**Chorismate mutase (NCU07725) in Neurospora crassa [Q7S8R4]**

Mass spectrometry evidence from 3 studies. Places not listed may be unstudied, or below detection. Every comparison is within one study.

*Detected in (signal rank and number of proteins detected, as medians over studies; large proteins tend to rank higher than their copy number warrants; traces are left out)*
  cultured cells  rank 1600 of 3200 (2 studies, 1200 to 1900)
  conidia  rank 2000 of 3600 (1 study)
  mycelium  rank 2000 of 3600 (1 study)